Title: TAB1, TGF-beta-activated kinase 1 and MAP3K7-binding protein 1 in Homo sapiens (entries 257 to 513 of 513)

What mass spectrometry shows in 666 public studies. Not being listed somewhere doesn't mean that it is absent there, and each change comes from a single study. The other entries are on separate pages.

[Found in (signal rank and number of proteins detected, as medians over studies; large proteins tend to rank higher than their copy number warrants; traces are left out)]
cerebral cortex	rank 3100 of 5600 (3 studies, 2700 to 3200)
pericytes (Homo sapiens with Human immunodeficiency virus 1 with Severe acute respiratory syndrome coronavirus 2)	rank 3300 of 6500 (1 study)
Mono-Mac-6 cells	rank 3200 of 6000 (1 study)
colon cancer cells	rank 3200 of 6100 (1 study)
PANC-1 cells	rank 3500 of 7200 (4 studies, 2600 to 4100)
HEL cells	rank 3100 of 5500 (1 study)
T47D cells	rank 3000 of 5200 (4 studies, 2300 to 3300)
pericytes (Homo sapiens with Severe acute respiratory syndrome coronavirus 2)	rank 3400 of 6500 (1 study)
SK-N-BE(2) cells	rank 3400 of 6800 (2 studies, 3300 to 3500)
CCRF-CEM cells	rank 2500 of 3600 (1 study)
SW480 and SW620 cells	rank 2500 of 3700 (1 study)
HepG2 cells	rank 3700 of 7700 (13 studies, middle half 3400 to 4100)
A549-ACE2 cells	rank 3200 of 5700 (2 studies, 2700 to 3600)
PC-3 cells	rank 3500 of 7200 (6 studies, 3000 to 4200)
BT-474 cells	rank 3200 of 5800 (4 studies, 2800 to 3500)
ME-1 cells	rank 3200 of 5800 (1 study)
substantia nigra	rank 3000 of 5000 (2 studies, 2600 to 3400)
RS4;11 cells	rank 3200 of 5800 (1 study)
BT-549 cells	rank 3300 of 6100 (2 studies, 2800 to 3800)
SK-OV-3 cells	rank 2900 of 4900 (2 studies, 2700 to 3100)
urinary bladder	rank 2800 of 4600 (1 study)
keratinocytes	rank 2800 of 4600 (2 studies, 2800 to 2900)
CaOV3 cells	rank 3000 of 5000 (1 study)
Huh7 cells	rank 3700 of 7600 (7 studies, 2000 to 4400)
kidney tubules	rank 3000 of 5000 (1 study)
HT-1080 cells	rank 3000 of 5000 (5 studies, 2400 to 4300)
HCCLM3 cells	rank 3200 of 5800 (1 study)
hippocampus	rank 2900 of 4700 (2 studies, 2800 to 2900)
rectal cancer	rank 2700 of 4000 (1 study)
MM.1S cells	rank 3500 of 6800 (5 studies, 2900 to 3700)
A431 cells	rank 3800 of 7900 (3 studies, 2800 to 4400)
melanoma	rank 3600 of 7400 (2 studies, 3200 to 4100)
HFFF2 cells (Homo sapiens with Human betaherpesvirus 5)	rank 3500 of 6800 (1 study)
LGG275 astrocytoma cells	rank 3100 of 5300 (1 study)
hippocampal graft (Homo sapiens with Mus musculus)	rank 3700 of 7600 (1 study)
MUTZ-3 cells	rank 2700 of 4200 (1 study)
bronchial epithelial cells	rank 3100 of 5500 (1 study)
naive T cells	rank 3100 of 5400 (1 study)
HFFF-TERT fibroblasts (Homo sapiens with Vaccinia virus)	rank 3600 of 6900 (2 studies, 2800 to 4300)
iPSC-derived cardiac cells	rank 3500 of 6800 (1 study)
bronchoalveolar lavage fluid	rank 2900 of 4600 (1 study)
PSN1 cells	rank 4000 of 8900 (1 study)
occipital artery	rank 2800 of 4200 (1 study)
VL-17A cells	rank 3400 of 6100 (1 study)
MIA PaCa-2 cells	rank 3400 of 6100 (7 studies, 3300 to 3800)
PNT1A cells	rank 3100 of 5300 (1 study)
BLM cells	rank 3800 of 7700 (1 study)
colorectal cancer organoids	rank 3400 of 6300 (2 studies, 2400 to 4400)
MCF7 and T47D cells	rank 3700 of 7400 (1 study)
AGS cells	rank 3500 of 6400 (2 studies, 3400 to 3600)
N/TERT keratinocytes	rank 3000 of 4700 (1 study)
MCF-7 cells	rank 3600 of 6900 (12 studies, middle half 3100 to 4000)
primary hepatocytes	rank 3200 of 5400 (2 studies, 3000 to 3400)
SIG-M5 cells	rank 3300 of 5800 (1 study)
SW620 cells	rank 3600 of 6800 (3 studies, 3200 to 4700)
NB1 cells	rank 4000 of 8300 (2 studies, 3500 to 4500)
midbrain organoids	rank 3500 of 6300 (1 study)
PLB-985 cells	rank 3400 of 5900 (1 study)
HEL92.1.7 cells	rank 3400 of 5800 (1 study)
pancreas	rank 3500 of 6300 (2 studies, 2600 to 4300)
bronchial epithelial cells (Homo sapiens with Severe acute respiratory syndrome-related coronavirus)	rank 3200 of 5400 (1 study)
A549 cells	rank 3800 of 7300 (18 studies, middle half 2800 to 4200)
bladder cancer cell lines	rank 3100 of 4900 (1 study)
NCI-H660 cells	rank 4300 of 9500 (1 study)
Caco-2 cells (Homo sapiens with Severe acute respiratory syndrome coronavirus 2)	rank 3500 of 6100 (2 studies, 2600 to 4300)
Ewing sarcoma cells	rank 3800 of 7300 (1 study)
cultured cancer cells	rank 4000 of 8300 (1 study)
fibroblasts	rank 3700 of 7000 (4 studies, 3000 to 3900)
skeletal muscle	rank 3100 of 4900 (2 studies, 3000 to 3200)
entorhinal cortex	rank 3100 of 4800 (1 study)
Huh7 cells (Homo sapiens with Severe acute respiratory syndrome coronavirus 2)	rank 3900 of 7600 (1 study)
MM6 cells	rank 3400 of 5900 (1 study)
jejunal enterocytes	rank 3500 of 6200 (1 study)
prostate cancer organoids	rank 3800 of 7100 (1 study)
Huh7 cells (Homo sapiens with SARS coronavirus)	rank 3600 of 6500 (1 study)
KURAMOCHI cells	rank 3200 of 5100 (1 study)
bronchial epithelial cells (Homo sapiens with Severe acute respiratory syndrome coronavirus 2)	rank 3300 of 5400 (1 study)
OCI-AML3 cells	rank 3500 of 6000 (1 study)
NCI-H23 cells	rank 3500 of 6100 (2 studies, 2400 to 4600)
tumor	rank 3500 of 6200 (1 study)
OV81.2 cells	rank 3800 of 7200 (1 study)
embryoid bodies	rank 3800 of 7200 (1 study)
AsPC-1 cells	rank 3700 of 6700 (1 study)
CD4+ T cells	rank 4000 of 7700 (2 studies, 2600 to 5300)
HMC3 cells	rank 4100 of 8100 (2 studies, 2900 to 5200)
LPS141 cells	rank 3700 of 6600 (1 study)
MDA-MB-231 cells	rank 3600 of 6300 (12 studies, middle half 3400 to 4100)
mammary xenograft tumor (Homo sapiens with Mus musculus)	rank 4100 of 8100 (1 study)
LS174T cells	rank 3500 of 6000 (1 study)
QBI-293 cells	rank 3800 of 7000 (1 study)
22Rv1 cells	rank 3700 of 6700 (3 studies, 3000 to 4400)
white matter	rank 3800 of 6900 (1 study)
BT40 cells	rank 3100 of 4600 (1 study)
liver sinusoidal endothelial cells	rank 3800 of 6800 (1 study)
iPSC-derived astrocytes (Homo sapiens with JC polyomavirus)	rank 4000 of 7600 (1 study)
LS1034 cells	rank 4100 of 7900 (1 study)
pancreatic tumor	rank 4200 of 8200 (2 studies, 3900 to 4400)
SU.86.86 cells	rank 4100 of 7900 (1 study)
sperm	rank 3800 of 6800 (2 studies, 2600 to 5000)
left atrium	rank 3300 of 5300 (1 study)
143B cells	rank 3100 of 4500 (1 study)
SK-MEL-239 cells	rank 3100 of 4700 (1 study)
KM12C cells	rank 3800 of 6800 (1 study)
Huh7 cells (Homo sapiens with MERS coronavirus)	rank 3800 of 6900 (1 study)
bone marrow mesenchymal stromal cells	rank 3500 of 5800 (1 study)
SW480 cells	rank 4000 of 7400 (6 studies, 2600 to 5500)
lung adenocarcinoma cells	rank 3900 of 7100 (2 studies, 2800 to 5000)
iPSC-derived macrophages	rank 3900 of 7200 (2 studies, 2700 to 5200)
synovial fibroblasts	rank 3600 of 6000 (1 study)
ES-2 cells	rank 3200 of 4800 (1 study)
cultured adipocytes	rank 3600 of 6000 (1 study)
HFF-1 cells	rank 3900 of 7200 (2 studies, 3500 to 4300)
colon goblet cells	rank 3800 of 6800 (1 study)
jejunal mucosa	rank 3700 of 6400 (1 study)
JJN-3 cells	rank 4300 of 8400 (1 study)
blood neutrophils	rank 3300 of 5000 (1 study)
MEL202 R625G-DEG cells	rank 4200 of 7900 (1 study)
T-ALL cells	rank 4100 of 7500 (1 study)
pancreatic islets	rank 3600 of 5800 (2 studies, 3100 to 4100)
fibroblasts (Homo sapiens with Murine respirovirus)	rank 4000 of 7300 (1 study)
Burkitt lymphoma tumor	rank 3300 of 4900 (1 study)
AML cells	rank 3800 of 6600 (1 study)
LNCaP AI cells	rank 3900 of 6700 (1 study)
Calu-3 cells (Homo sapiens with Severe acute respiratory syndrome coronavirus 2)	rank 4100 of 7400 (3 studies, 2900 to 4700)
enteroids	rank 3800 of 6300 (1 study)
MDA-MB-231-LM2 cells	rank 3500 of 5600 (1 study)
exocrine pancreas	rank 3900 of 6700 (1 study)
iPSC-derived neurons	rank 3900 of 6900 (5 studies, 3000 to 4400)
BE(2)-C cells	rank 4100 of 7400 (1 study)
tumor pericytes	rank 3600 of 5600 (1 study)
articular chondrocytes	rank 4100 of 7200 (1 study)
anterior lens capsule	rank 3500 of 5500 (1 study)
KM12 cells	rank 3900 of 6700 (1 study)
KM12L4a cells	rank 3600 of 5600 (1 study)
pelvis bone marrow	rank 3600 of 5500 (1 study)
SD-1 cells	rank 3600 of 5700 (1 study)
IGROV1 cells	rank 3500 of 5200 (1 study)
right atrium	rank 3500 of 5200 (2 studies, 3400 to 3600)
KM12SM cells	rank 3900 of 6700 (1 study)
kidney cortex	rank 3800 of 6200 (1 study)
ML-2 cells	rank 3700 of 5800 (1 study)
MelJuSo cells	rank 3900 of 6700 (1 study)
RPE1 cells	rank 3500 of 5100 (2 studies, 3200 to 3700)
NCI-H292 cells	rank 3800 of 6000 (1 study)
patient-derived tumoroids	rank 4000 of 6600 (1 study)
intestinal epithelial cell monolayers	rank 3600 of 5500 (1 study)
SK-BR-3 cells	rank 3700 of 5700 (2 studies, 3500 to 3800)
LP-1 cells	rank 4400 of 8100 (1 study)
Caco-2 cells	rank 4000 of 6800 (3 studies, 2500 to 4300)
Panc 10.05 cells	rank 3600 of 5500 (1 study)
ovarian clear cell carcinoma cells	rank 3900 of 6100 (1 study)
VCaP cells	rank 4200 of 7100 (1 study)
OPM-2 cells	rank 4500 of 8100 (1 study)
SH-SY5Y cells	rank 4300 of 7500 (9 studies, middle half 3900 to 4700)
MFM223 and MDA-MB-231 cells	rank 4100 of 6900 (1 study)
liver	rank 3900 of 6100 (5 studies, 2400 to 4400)
AMO-1 cells	rank 3600 of 5300 (1 study)
vertebra	rank 3800 of 5700 (1 study)
A549-hACE2 cells (Homo sapiens with Severe acute respiratory syndrome coronavirus 2)	rank 4100 of 6700 (1 study)
umbilical vein endothelial cells	rank 4000 of 6200 (2 studies, 3900 to 4000)
transplanted colon organoids	rank 4100 of 6700 (1 study)
DU145 cells	rank 4000 of 6200 (2 studies, 3800 to 4200)
HFFF-TERT fibroblasts (Homo sapiens with Human betaherpesvirus 5)	rank 4500 of 7800 (1 study)
ovarian tumor	rank 4600 of 8100 (2 studies, 4300 to 5000)
A549-hACE2 cells	rank 4200 of 6700 (1 study)
Merkel cell carcinoma xenograft tumor (Homo sapiens with Mus musculus)	rank 5300 of 11000 (1 study)
colon organoids	rank 4500 of 7500 (1 study)
DAOY cells	rank 4300 of 7000 (1 study)
NCI-H2030 cells	rank 4100 of 6200 (1 study)
EBC-1 cells	rank 4400 of 7100 (1 study)
RCC4 cells	rank 4200 of 6300 (1 study)
foreskin fibroblasts	rank 4500 of 7200 (1 study)
aortic endothelial cells	rank 4900 of 8600 (1 study)
brain endothelial cells	rank 4900 of 8500 (1 study)
Calu-3 cells	rank 4600 of 7400 (2 studies)
intestinal organoid monolayers (Homo sapiens with microbial community)	rank 4300 of 6300 (1 study)
cardiac endothelial cells	rank 4900 of 8400 (1 study)
LNCaP cells	rank 4300 of 6400 (4 studies, 3800 to 4500)
gastric cancer cell lines	rank 4700 of 7500 (1 study)
NCI-H929 cells	rank 5000 of 8500 (1 study)
liver endothelial cells	rank 5000 of 8400 (1 study)
A549 cells (Homo sapiens with Influenza A virus)	rank 5100 of 8800 (2 studies, 4900 to 5300)
BT-20 cells	rank 4900 of 8100 (1 study)
cervical squamous cell carcinoma cells	rank 4400 of 6300 (1 study)
lung endothelial cells	rank 5200 of 8500 (1 study)
kidney endothelial cells	rank 5200 of 8500 (1 study)
blood outgrowth endothelial cells	rank 5200 of 8300 (1 study)
retinal pigment epithelium	rank 4800 of 7100 (1 study)
pancreatic neuroendocrine neoplasm	rank 4800 of 7000 (1 study)
thoracic aorta	rank 4700 of 6800 (1 study)
liver metastasis	rank 4900 of 7000 (1 study)

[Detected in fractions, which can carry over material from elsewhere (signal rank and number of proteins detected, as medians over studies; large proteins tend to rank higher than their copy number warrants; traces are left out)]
fibroblasts, cytosol (Homo sapiens with Murine respirovirus)	rank 1400 of 5900 (1 study)
fibroblasts, cytosol	rank 1500 of 6100 (1 study)
Huh7 cells, cytoplasm	rank 1600 of 5700 (1 study)
angular gyrus, sarkosyl-insoluble fraction	rank 2000 of 7500 (1 study)

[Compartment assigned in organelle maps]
cytosol	SGBS preadipocytes, iPSC-CMs

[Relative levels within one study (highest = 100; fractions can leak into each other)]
haematopoietic and lymphoid cancer cell lines 100, bone cancer cell lines 82, kidney cancer cell lines 77, urinary tract cancer cells 75, down to biliary tract cancer cell lines 36
KG-1a cells 100, UT-7 cells 92, MM1 cells 87, PL-21 cells 84, down to HL-60 cells 30
COR-L24 cells 100, TT cells 97, KYSE-270 cells 53, SU.86.86 cells 39
HuH-6 cells 100, Huh7 cells 93, HLF cells 88, Hep3B cells 77, down to HuH-1 cells 45
SW1990 cells 100, HPAC cells 87, PANC-1 cells 81, AsPC-1 cells 55, down to MIA PaCa-2 cells 41
Huh-6 cells 100, Huh7 cells 93, HLF cells 87, Hep3B cells 77, down to HuH-1 cells 45

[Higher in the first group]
RTCB knockout vs non-targeting control, both pre-treated with interferon alpha, in human A549 lung adenocarcinoma cells pre-treated with interferon alpha: quantified only in RTCB KO (n=4)
bone marrow (immature) reticulocytes vs circulating reticulocytes, in human bone marrow reticulocytes vs human circulating reticulocytes isolated from peripheral blood: 2-fold (n=4)
SARS-CoV-2 infection (24 h) vs mock, in human Calu-3 cells: 1.4-fold (n=3)
day 70 vs day 0 of differentiation, in human cerebral organoids derived from stem cells: 1.3-fold (n=4)
ONECUT2 induction with doxycycline vs uninduced, in human NCI-H510 small cell lung cancer cells with doxycycline-inducible ONECUT2: 1.7-fold (n=4)

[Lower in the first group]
CSC-enriched spheroids in serum-free 3D culture vs adherent parental cells in serum-containing medium, in human HCT116 colorectal cancer cells: 4.6-fold (n=3)
venetoclax-azacitidine resistant subline vs parental, in human HL-60 acute myeloid leukemia cells: 1.5-fold (n=4)
Ngn2-induced neurons (18 days) vs hiPSCs, in human hiPSC-derived Ngn2-induced neurons vs human hiPSCs: 1.5-fold (n=2)
lesional psoriasis skin vs healthy control skin, in laser-microdissected inner epidermis (excluding stratum corneum) of human skin biopsies: 1.8-fold (n=8)
day 7 of neuronal differentiation vs undifferentiated iPSCs, in human KOLF2.1J iPSCs differentiated into neurons in culture: 2-fold (n=5)
day 4 of differentiation vs day 0 iPSCs, in human Ff-I01 iPSCs differentiated into hepatocyte-like cells in 2D culture: 1.3-fold (n=2)
day 7 of differentiation vs day 0 iPSCs, in human Ff-I01 iPSCs differentiated into hepatocyte-like cells in 2D culture: 1.8-fold (n=3)
day 9 of differentiation vs day 0 iPSCs, in human Ff-I01 iPSCs differentiated into hepatocyte-like cells in 2D culture: 1.5-fold (n=3)
day 11 of differentiation vs day 0 iPSCs, in human Ff-I01 iPSCs differentiated into hepatocyte-like cells in 2D culture: 1.7-fold (n=3); this study has 3 more such comparisons
PMA vs untreated, in SNORD127-inactivated cells, in human K562 cells with SNORD127 gene inactivated: 1.5-fold (n=3)
lymphocyte-rich hepatocellular carcinoma vs adjacent normal tissue, in formalin-fixed paraffin-embedded liver tissue from patients with hepatocellular carcinoma: 2.9-fold (n=13)
M1 macrophages vs monocytes, in monocyte-derived myeloid cells from healthy human blood donors vs monocytes from healthy human blood donors: 2.5-fold (n=3)
radioresistant vs parental (radiosensitive), in human MDA-MB-231 triple-negative breast cancer cells: 1.8-fold (n=3)
day 10 vs day 1 of differentiation, with IGF1, in primary human myotubes differentiated in culture from skeletal muscle myoblasts in serum-free medium: 1.6-fold (n=4)
500 nM brequinar (7 days) vs DMSO, in human PaTu-8902 pancreatic cancer cells: 1.4-fold (n=3)
5 uM brequinar (7 days) vs DMSO, in human PaTu-8902 pancreatic cancer cells: 1.5-fold (n=3)
FB23-2 (8 µM, 24 h) vs DMSO, in patient-derived SU-DIPGXIII diffuse midline glioma cells: 1.7-fold (n=3)

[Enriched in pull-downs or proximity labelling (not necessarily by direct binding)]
IL-23alpha co-IP vs empty vector, both UV-irradiated, in co-immunoprecipitates from transfected human cells: 2.2-fold (n=3)
TurboID-SCAPER pull-down vs untagged cells, both with combretastatin A4, in streptavidin pull-downs of biotinylated proteins from human Flp-In T-REx HEK293 cells: quantified only in SCAPER CA4 (n=2)
HA-miniTurboID-DPP9 pull-down vs DPP9 knockout cells without bait, in streptavidin pull-downs of biotinylated proteins from human HEK293 DPP9 knockout Flp-In T-REx cells: quantified only in mTB-DPP9 bait (n=3)
HA-miniTurboID-DPP9 S730A pull-down vs cells without bait, both with thapsigargin, in streptavidin pull-downs of biotinylated proteins from human HEK293 DPP9 knockout Flp-In T-REx cells: 14-fold (n=2)
GlcNAz labeling vs no GlcNAz, in GlcNAz click-chemistry pull-downs from human HEK293T cells: 8.9-fold (n=3)
APEX2-HspB2 with equimolar HspB3 vs APEX2-NLS control, in streptavidin pull-downs of biotinylated proteins from human HEK293T cells: quantified only in HspB2 + HspB3 equimolar (n=2)
TurboID::SQSTM1 pull-down vs TurboID alone, in streptavidin pull-downs of biotinylated proteins from human HEK-293T cells transduced with lentiviral constructs: 10-fold (n=4)
biotinylated TNF pulldown vs unlabeled TNF control, in TNF receptor complexes pulled down with TNF from human melanoma cells: 18-fold (n=3)
1 µM XO44 probe vs no probe (DMSO only), in XO44 probe pull-downs from human MV4-11 cells: quantified only in Probe only (n=2)
TurboID-CSN5 with biotin vs without biotin, in streptavidin pull-downs from human RPMI8226 cells expressing TurboID-CSN5: 3.6-fold (n=3)
FLAG-MRG15 wild type pull-down vs empty vector, no UV, in anti-FLAG pull-downs from human U2OS cells overexpressing N-terminally FLAG-tagged constructs: 3-fold (n=2)
FLAG-MRG15 wild type pull-down vs empty vector, 1 h after UV, in anti-FLAG pull-downs from human U2OS cells overexpressing N-terminally FLAG-tagged constructs: 3.7-fold (n=2)

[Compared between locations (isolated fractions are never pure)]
nucleus vs cytosol, resting cells, in Homo sapiens CD4+ T cells: 3.4-fold lower (n=3)
membrane/organelle fraction vs cytosol, resting cells, in Homo sapiens CD4+ T cells: 2.5-fold lower (n=3)
isolated cerebral vessels vs bulk cortical tissue, in cortical brain tissue of healthy adult humans: 2.4-fold lower (n=4)
nuclear fraction vs cytoplasmic fraction, in Homo sapiens HEK293F cells: 2.3-fold lower (n=4)
microsomes vs cell lysate, in human HEK293T cells expressing cleavable epitope-tagged REEP5: 1.3-fold lower (n=3)
nucleus vs whole cell input, in human neural stem cells: 1.6-fold lower (n=4)
nucleus vs cytosol, in human neural stem cells: 1.9-fold lower (n=4)
hSYN1::dTomato+ neurons vs SOX2::EGFP+ progenitors at day 40, in Homo sapiens: 1.3-fold lower (n=3)

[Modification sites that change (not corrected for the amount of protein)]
S16 phosphorylation (Q15750): 10% serum (10 min) vs untreated, in human cardiac myocytes (HCM) in culture: 2.6-fold lower (n=4)
S378 phosphorylation (Q15750): 10% serum (10 min) vs untreated, in human BT-474 cells: 2.7-fold higher (n=4)
S378 phosphorylation (Q15750): 10% serum (10 min) vs untreated, in human cardiac myocytes (HCM) in culture: 3-fold higher (n=4)
S378 phosphorylation (Q15750): 10% serum (10 min) vs untreated, in human DLD-1 cells: 6-fold higher (n=4)
S378 phosphorylation (Q15750): 10% serum (10 min) vs untreated, in human MIA PaCa-2 cells: 2.2-fold higher (n=4)
S7 phosphorylation (Q15750): glucagon vs vehicle, in human hepatocellular carcinoma cells, phosphopeptide-enriched: 3.4-fold higher (n=4)
S7 phosphorylation (Q15750): 10% serum (10 min) vs untreated, in human HepG2 cells: 2-fold higher (n=4)
S7 phosphorylation (Q15750): 10% serum (10 min) vs untreated, in human MIA PaCa-2 cells: 2.3-fold higher (n=4)
S7 phosphorylation (Q15750): cisplatin for 24 h vs untreated, V5-CT45 cells, in human OVCAR5 ovarian cancer cells: 2.3-fold lower (n=4)
S7 phosphorylation (Q15750): USP7 inhibitor (2 h) vs untreated, in human retinal pigment epithelial cells: 1.8-fold lower (n=3)
S7 phosphorylation (Q15750): 2 µM rosiglitazone vs solvent control, in differentiated human SGBS adipocytes at day 12: 3.1-fold higher (n=4)
Y394 phosphotyrosine (Q15750): pirtobrutinib vs DMSO in wild-type BTK cells, in human TMD8 lymphoma cells expressing BTK: 1.6-fold lower (n=2)
Y394 phosphotyrosine (Q15750): pirtobrutinib vs DMSO in BTK L528W cells, in human TMD8 lymphoma cells expressing BTK: 1.8-fold lower (n=3)